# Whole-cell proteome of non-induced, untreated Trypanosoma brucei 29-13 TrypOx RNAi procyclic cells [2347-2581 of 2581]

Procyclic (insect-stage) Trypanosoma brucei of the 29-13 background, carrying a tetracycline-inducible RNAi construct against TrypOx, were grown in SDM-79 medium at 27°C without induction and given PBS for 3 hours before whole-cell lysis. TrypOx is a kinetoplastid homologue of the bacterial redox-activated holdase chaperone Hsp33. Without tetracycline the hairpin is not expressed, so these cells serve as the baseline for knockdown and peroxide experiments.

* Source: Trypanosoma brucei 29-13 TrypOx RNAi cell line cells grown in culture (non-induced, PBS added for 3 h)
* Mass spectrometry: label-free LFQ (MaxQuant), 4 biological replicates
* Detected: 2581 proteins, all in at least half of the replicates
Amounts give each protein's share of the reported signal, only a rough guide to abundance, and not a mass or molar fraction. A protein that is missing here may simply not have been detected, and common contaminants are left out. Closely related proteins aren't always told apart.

gene_name,accession,protein,share (ppm)
Tb08.29O4.440,Q57VM9,Clp1 P-loop domain-containing protein,6.8
Tb05.29K2.470,Q57VW8,"NADH dehydrogenase [ubiquinone] flavoprotein 1, mitochondrial",6.8
Tb03.27F10.60,Q57WZ4,"DNA polymerase delta subunit 2, putative",6.8
Tb06.3D8.620,Q583T2,"Dephospho-CoA kinase, putative",6.8
Tb09.211.2260,Q38DT1,Serine/threonine-protein kinase PLK,6.8
Tb11.02.2670,Q385R6,E3 ubiquitin-protein ligase listerin,6.7
MTR1,Q38AH0,Cap-specific mRNA (nucleoside-2'-O-)-methyltransferase 1,6.7
Tb05.45E22.740,Q57Z10,Uncharacterized protein,6.7
Tb10.61.3040,Q388L1,Uncharacterized protein,6.6
Tb07.27M11.840,Q57WQ0,Cytosolic Fe-S cluster assembly factor NUBP2 homolog,6.6
Tb03.30P12.310,Q57ZE1,Acyltransferase,6.5
Tb08.29O4.629,Q57VL8,Transmembrane protein 188,6.5
Tb08.26A17.800,Q57XB7,DUF676 domain-containing protein,6.5
Tb10.70.3760,Q38BN6,Uncharacterized protein,6.5
Tb07.10C21.100,Q582K0,Uncharacterized protein,6.5
Tb11.47.0029,Q387D2,LisH domain-containing protein,6.4
Tb03.5L5.500,Q580U3,UBX domain-containing protein,6.3
Tb10.406.0550,Q389U0,Uncharacterized protein,6.3
Tb05.30F7.270,Q57VG4,PSP1 C-terminal domain-containing protein,6.3
Tb08.12O16.600,Q57YE0,Uncharacterized protein,6.3
Tb07.21H15.230,Q57XT3,tRNA 4-demethylwyosine synthase (AdoMet-dependent),6.3
Tb11.02.5520,Q384Q3,"Long-chain-fatty-acid-coA ligase protein,putative",6.3
Tb03.30P12.140,Q57ZE9,Uncharacterized protein,6.3
Tb11.01.2630,Q383J3,RNA-binding protein NOB1,6.3
Tb10.6k15.2640,Q38AH3,Uncharacterized protein,6.3
Tb03.27F10.50,Q57WZ5,SURP motif domain-containing protein,6.2
Tb06.3D8.510,Q583T6,Ribosomal RNA processing protein 45,6.2
Tb07.27E10.630,Q57ZF7,Uncharacterized protein,6.2
Q582T2,Q582T2,,6.2
Tb09.211.3200,Q38DI5,"Mitochondrial carrier protein, putative",6.2
Tb06.30P15.560,Q586G5,Rhodanese domain-containing protein,6.2
Tb06.28P18.1140,Q585L7,Leucine-rich repeat protein (LRRP),6.1
Tb06.4F7.770,Q585X0,Uncharacterized protein,6.1
Tb11.01.5310,Q382G3,adenylate cyclase,6.1
Tb09.160.4700,Q38ET6,Peroxisomal membrane protein PEX16,6.1
30M24.135,Q586R9,"Ribosomal protein L11, putative",6
Tb08.30P3.260,Q57V92,TLC domain-containing protein,5.9
Tb10.6k15.0680,Q38A09,Pre-mRNA-splicing factor Syf1-like N-terminal HAT-repeats domain-containing protein,5.9
Tb10.100.0190,Q38CK7,"Pumillio RNA binding protein, putative",5.9
Tb05.27M3.100,Q57Z82,Uncharacterized protein,5.9
Tb09.211.2250,Q38DT2,RIIa domain-containing protein,5.9
Tb07.27E10.370,Q57ZH5,Uncharacterized protein,5.9
Tb11.01.2170,Q383N9,Uncharacterized protein,5.9
Tb09.211.3420,Q38DG4,riboflavin kinase,5.8
Tb08.11J15.900,Q57YJ8,"Cullin, putative",5.8
Tb05.28F8.380,Q57W42,Uncharacterized protein,5.8
Tb04.1H19.980,Q584D7,non-specific serine/threonine protein kinase,5.8
TB927.1.1130,Q4GZA5,"Glycerol-3-phosphate dehydrogenase (FAD-dependent), putative",5.8
Tb06.3A7.200,Q585F9,Myotubularin phosphatase domain-containing protein,5.7
Tb08.29O9.80,Q580H8,SAPK-interacting protein 1 Pleckstrin-homology domain-containing protein,5.7
Tb07.27M11.940,Q57WP2,Uncharacterized protein,5.7
Tb07.10C21.570,Q582G1,Exosome-associated protein 3,5.7
Tb10.70.2550,Q38BD5,TFIIS central domain-containing protein,5.7
Tb11.01.0300,Q384J4,Uncharacterized protein,5.7
Tb05.45E22.610,Q57Z18,"GTP-binding protein, putative",5.7
28H13.305,Q586W9,beta-ketoacyl-[acyl-carrier-protein] synthase I,5.7
Tb07.29D18.110,D6XK81,Uncharacterized protein,5.7
Tb05.27M3.280,Q57Z70,Uncharacterized protein,5.6
Tb10.70.1810,Q38B77,C2 domain-containing protein,5.6
Tb10.6k15.1950,Q38AB3,Flagellum transition zone component,5.6
Tb10.389.0770,Q388W8,C3H1-type domain-containing protein,5.6
Tb09.160.3800,Q38F25,Uncharacterized protein,5.5
Tb05.30H13.210,Q57VD9,LicD/FKTN/FKRP nucleotidyltransferase domain-containing protein,5.5
Tb03.48O8.620,Q582U3,DNL-type domain-containing protein,5.5
Tb07.5F10.90,Q57UR4,U3 small nucleolar RNA-associated protein 25,5.4
Tb10.6k15.1210,Q38A54,NERD domain-containing protein,5.4
Tb11.39.0010,Q386X1,Uncharacterized protein,5.4
Tb11.01.1990,Q383Q6,Cell division control protein 73 C-terminal domain-containing protein,5.4
Tb03.48O8.130,Q582Y0,Ubiquitin-like domain-containing protein,5.3
Tb11.03.0260,Q387G3,Large ribosomal subunit protein uL23m,5.3
Tb08.10K10.110,Q57YU7,"Myosin heavy chain kinase A, putative",5.3
Tb10.26.1030,Q389N7,"DNA mismatch repair protein, putative",5.3
Tb07.5F10.800,Q57UM5,RNA uridylyltransferase,5.3
Tb07.28B13.30,Q57WJ3,Poly(A) polymerase,5.2
Tb10.406.0080,Q389Q0,Palmitoyltransferase,5.2
Tb05.29K2.190,Q57VX9,"ESAG5-related protein, putative",5.1
Tb10.6k15.3880,Q38AS0,"Short-chain dehydrogenase, putative",5.1
Tb11.02.2070,Q385W8,"Long-chain-fatty acid-CoA ligase protein, putative",5.1
Tb08.30K1.280,Q57TW2,"Ubiquitin-conjugating enzyme E2, putative",5.1
Tb03.30P12.660,Q57ZC2,Cytochrome c oxidase assembly protein,5
Tb11.01.4430,Q382S2,Derlin,5
TB927.1.1710,Q4GZ48,"Transmembrane protein, conserved",5
Tb09.211.4380,Q38D73,Uncharacterized protein,5
TB927.1.2730,Q4GYU9,SET domain-containing protein,5
Tb08.11J15.880,Q57YK0,NLE domain-containing protein,5
TB927.1.4340,Q4GYE4,Uncharacterized protein,4.9
Tb10.6k15.1280,Q38A60,FAD-dependent oxidoreductase domain-containing protein 1,4.9
Tb03.48K5.370,Q582Q8,U2A'/phosphoprotein 32 family A C-terminal domain-containing protein,4.9
Tb11.55.0020,Q386Z4,"TatD related deoxyribonuclease, putative",4.9
Tb10.6k15.3100,Q38AK9,PCI domain-containing protein,4.8
Tb10.70.5900,Q38C50,Uncharacterized protein,4.8
Tb11.01.5320,Q382G2,"Small GTPase, putative",4.8
Tb11.47.0019,Q387C2,UBA domain-containing protein,4.7
Tb04.5E12.240,Q580E6,Programmed cell death protein 2 C-terminal domain-containing protein,4.7
Tb09.160.3380,Q38F65,"Calcium/potassium channel (CAKC), putative",4.7
Tb11.02.0970,Q386G3,Sin-like protein conserved region,4.7
Tb08.5H5.350,Q57UK1,WW domain-containing protein,4.6
Tb11.02.5410,Q384R4,"Ubiquitin activating enzyme, putative",4.6
Tb10.70.0110,Q38AU1,G10 protein,4.6
Tb09.211.4190,Q38D90,Ribosome biogenesis protein NOP53,4.6
Tb10.406.0260,Q389R3,"Iron-containing hydrogenase, putative",4.6
Tb07.27M11.140,Q57WU2,Uncharacterized protein,4.5
Tb09.211.3940,Q38DB5,Uncharacterized protein,4.5
Tb11.01.0710,Q384D0,Elongation factor G2-like protein,4.5
Tb09.160.2980,Q38FA4,"GTPase activating protein, putative",4.5
Tb04.5E12.280,Q580E3,Uncharacterized protein,4.5
Tb08.26N11.710,Q581W7,Uncharacterized protein,4.5
Tb06.3A7.1230,Q585A7,Peptidyl-prolyl cis-trans isomerase,4.4
Tb11.02.2230,Q385V4,Uncharacterized protein,4.4
Tb05.6E7.990,Q57U71,Fe2OG dioxygenase domain-containing protein,4.4
Tb10.6k15.0320,Q389Y0,Uncharacterized protein,4.4
Tb11.01.5060,Q382J1,Uncharacterized protein,4.3
Tb03.5L5.80,Q580W2,Exonuclease domain-containing protein,4.3
TB927.1.2770,Q4GYU5,Ubiquitin-like domain-containing protein,4.3
Tb08.10J17.940,Q580X5,Mitogen-activated protein kinase,4.3
Tb04.3M17.270,Q584L0,Uncharacterized protein,4.3
Tb08.30K1.670,Q57TT7,"IgE-dependent histamine-releasing factor, putative",4.3
Tb09.211.1320,Q38E23,AMP deaminase,4.3
Tb11.01.1780,Q383S7,"Short-chain dehydrogenase, putative",4.3
Tb06.26G9.580,Q587C2,Uncharacterized protein,4.2
Tb07.6C8.180,Q57UD0,"Kinesin K39, putative",4.2
Tb10.389.1230,Q388Z6,Uncharacterized protein,4.1
Tb10.6k15.0540,Q389Z9,Spindle pole body component,4.1
Tb10.70.0480,Q38AX1,Trypanin,4.1
Tb06.28P18.1040,Q585M2,Uncharacterized protein,4.1
Tb07.21H15.400,Q57XS0,Uncharacterized protein,4
Tb11.02.5380,Q384R7,Ribosomal RNA-processing protein 44,3.9
Tb11.18.0017,Q386V0,ethanolamine kinase,3.9
Tb05.45E22.820,Q57Z02,adenylate cyclase,3.9
Tb11.02.4760,Q384X8,Uncharacterized protein,3.9
Tb11.47.0028,Q387D1,"Dynein assembly factor 3, axonemal",3.9
25N14.70,Q586L2,SRP9 domain-containing protein,3.9
Tb10.26.0780,Q389L6,NF-kappa-B-activating protein C-terminal domain-containing protein,3.9
Tb05.27M3.474,Q57Z60,Uncharacterized protein,3.8
Tb09.211.3750,Q38DD4,Uncharacterized protein,3.8
Tb07.5F10.670,Q57UM9,DNA-directed DNA polymerase,3.8
Tb08.26N11.770,Q581W2,Protein YIPF,3.7
10C8.125,Q587H7,Abnormal spindle-like microcephaly-associated protein ASH domain-containing protein,3.7
Tb07.10C21.230,Q582J0,Anaphase-promoting complex subunit 5,3.7
Tb10.389.0120,Q388R6,"DNA-directed RNA polymerase II, putative",3.7
Tb09.160.3890,Q38F17,Rab-GAP TBC domain-containing protein,3.6
Tb11.01.4510,Q382R4,tRNA(Phe) 7-[(3-amino-3-carboxypropyl)-4-demethylwyosine(37)-N(4)]-methyltransferase,3.6
Tb03.27C5.700,Q57ZK1,Nuclear condensin complex subunit 3 C-terminal domain-containing protein,3.5
Tb11.46.0006,Q386V8,Uncharacterized protein,3.5
Tb11.02.1660,Q385Z8,PSP1 C-terminal domain-containing protein,3.5
Tb10.406.0140,Q389Q4,Uncharacterized protein,3.5
Tb06.5F5.20,Q583S1,Uncharacterized protein,3.5
Tb11.02.2350,Q385U3,Paraflagellar rod component,3.5
TB927.1.3230,Q4GYQ0,"Cell division cycle protein, putative",3.4
Tb11.01.2090,Q383P7,TatD related DNase,3.4
Tb03.48K5.820,Q582N3,Uncharacterized protein,3.4
Tb10.70.6750,Q38CA9,DUF4042 domain-containing protein,3.4
30M24.255,Q586R3,Uncharacterized protein,3.3
Tb10.70.5000,Q38BX9,Uncharacterized protein,3.3
Tb10.70.4870,Q38BW7,DNA-directed RNA polymerase subunit,3.3
Tb04.1D20.840,Q57XZ4,C2H2-type domain-containing protein,3.3
Tb11.01.3150,Q383E4,"Gamma-tubulin complex subunit, putative",3.3
Tb09.160.0460,Q38FZ5,D-alanine--D-alanine ligase,3.2
30J2.55,Q585V0,"3-oxoacyl-(Acyl-carrier protein) reductase, putative",3.2
Tb07.21H15.270,Q57XT1,"Leucine-rich repeat protein (LRRP), putative",3.2
Tb08.29O4.620,Q57VL9,Dynein heavy chain,3.2
Tb11.01.3500,Q383B7,Uncharacterized protein,3.2
Tb11.01.2650,Q383J1,Uncharacterized protein,3.1
Tb03.25B21.70,Q57XK1,Uncharacterized protein,3.1
Tb08.5H5.120,Q57UL2,Uncharacterized protein,3.1
Tb11.01.4020,Q382W2,E3 ubiquitin-protein ligase CHFR,3
Tb08.30K1.800,Q57TS6,Uncharacterized protein,3
Tb03.1J15.770,Q57XV2,Abnormal spindle-like microcephaly-associated protein ASH domain-containing protein,3
Tb06.5F5.610,Q583P0,Flavoprotein domain-containing protein,2.9
Tb11.01.8610,Q381A1,Conserved oligomeric Golgi complex subunit 5,2.9
Tb03.28C22.940,Q57WA1,Uncharacterized protein,2.9
Tb10.70.3450,Q38BL2,Phospholipid/glycerol acyltransferase domain-containing protein,2.9
Tb11.02.2160,Q385W0,"Small GTPase, putative",2.8
TB927.1.3250,Q4GYP8,DUF4456 domain-containing protein,2.8
Tb04.5E12.960,Q580A1,UFSP1/2/DUB catalytic domain-containing protein,2.8
Tb11.01.0880,Q384B4,RNA-editing substrate-binding complex 7 protein domain-containing protein,2.8
25N24.215,Q585G7,"Leucine-rich repeat protein (LRRP), putative",2.7
Tb08.11J15.110,Q57YP4,Uncharacterized protein,2.6
Tb10.389.0210,Q388S3,Uncharacterized protein,2.6
Tb08.29O4.100,Q57VP9,EF-hand domain-containing protein,2.5
Tb11.02.3250,Q385L3,DNA-directed DNA polymerase,2.5
Tb11.02.0190,Q386Q1,Uncharacterized protein,2.5
Tb08.26E13.140,Q57X29,COP9 signalosome complex subunit 5,2.4
Tb06.4M18.960,Q584R1,non-specific serine/threonine protein kinase,2.4
Tb04.5E12.320,Q580E0,Uncharacterized protein,2.4
Tb07.27E10.570,Q57ZG1,Uncharacterized protein,2.4
30M24.325,Q586Q3,"Protein kinase, putative",2.4
TB927.1.750,Q4GZE3,Metal-binding domain-containing protein,2.4
Tb10.70.5510,Q38C21,"Adrenodoxin reductase, putative",2.3
Tb05.30H13.330,Q57VD1,Uncharacterized protein,2.1
Tb08.4A8.580,Q57UW4,DNA polymerase,2.1
Tb07.27E10.440,Q57ZH0,Uncharacterized protein,2
Tb10.70.5250,Q38C01,Metacaspase MCA4,1.9
Tb10.389.1040,Q388Y1,PAP/OAS1 substrate-binding-related domain-containing protein,1.9
Tb11.03.0730,Q387L1,DUF1308 domain-containing protein,1.9
Tb08.28F14.260,Q57W84,Uncharacterized protein,1.8
Tb08.28L1.570,Q57YW8,Uncharacterized protein,1.8
Tb08.5H5.520,Q57UI9,Uncharacterized protein,1.8
Tb08.26A17.190,Q57XF1,"ABC transporter, putative",1.7
Tb11.02.0230,Q386P7,Diphthamide synthesis protein,1.7
Tb11.01.0420,Q384K7,"Protein transport protein sec13, putative",1.7
Tb11.01.2520,Q383K4,MI domain-containing protein,1.7
Tb07.29D18.100,Q57TZ4,"GTP-binding protein, putative",1.6
Tb09.160.2890,Q38FB2,Uncharacterized protein,1.6
Tb03.27F10.310,Q57WY5,Uncharacterized protein,1.5
Tb07.13M20.740,Q57Y82,SUI1 domain-containing protein,1.5
Tb10.6k15.3170,Q38AL5,"Cullin, putative",1.5
Tb07.27E10.310,Q57ZI0,Condensin complex subunit 2,1.5
Tb11.02.1040,Q386F6,GPN-loop GTPase,1.5
Tb09.211.0950,Q38E61,Uncharacterized protein,1.5
Tb08.26E13.470,Q57X08,"Proteasome 26S non-ATPase subunit 9, putative",1.4
Tb08.29O4.420,Q57VN0,Uncharacterized protein,1.4
TB927.1.2600,Q4GYW2,"Pumillio RNA binding protein, putative",1.4
Tb05.28F8.290,Q57W47,"Disulfide isomerase, putative",1.3
Tb08.4A8.150,Q57UZ6,Uncharacterized protein,1.3
Tb04.3I12.160,Q583G0,Uncharacterized protein,1.3
Tb07.28B13.850,Q57WE3,"Translation initiation factor IF-2, chloroplastic",1.3
Tb04.5E12.310,Q580E1,Complex 1 LYR protein domain-containing protein,1.3
Tb08.5H5.300,Q57UK3,Coenzyme Q-binding protein COQ10 START domain-containing protein,1.2
Tb04.5E12.850,Q580A7,Uncharacterized protein,1.2
Tb11.18.0016,Q386U9,Schlafen AlbA-2 domain-containing protein,1.1
Tb10.26.0260,Q389H7,Geranylgeranyl transferase type-2 subunit alpha,1.1
Tb05.26K5.760,Q57ZU2,Protein SDA1,1.1
Tb04.26G5.610,Q585I1,Manganese/iron superoxide dismutase C-terminal domain-containing protein,0.98
3B10.140,D7SGA3,"Retrotransposon hot spot (RHS) protein, putative",0.92
28H13.160,Q586X7,"GTP-binding elongation factor Tu family, putative",0.86
Tb07.27M11.270,D6XK30,Glutathione peroxidase,0.84
Tb11.01.2500,Q383K6,"SNF2 DNA repair protein, putative",0.83
Tb11.03.0020,Q387E2,Uncharacterized protein,0.81
Tb03.48O8.70,Q582Y3,"6-phosphofructo-2-kinase/fructose-2, 6-biphosphatase, putative",0.79
Tb10.70.7970,Q38CK1,"Calcineurin B subunit, putative",0.75
Tb11.02.2300,Q385U8,"Mitochondrial DNA polymerase I protein B, putative",0.6
Tb09.211.3230,Q38DI3,Uncharacterized protein,0.54
Tb11.01.0890,Q384B3,Uncharacterized protein,0.52
Tb07.43M14.170,Q57V33,Mini-chromosome maintenance complex-binding protein,0.34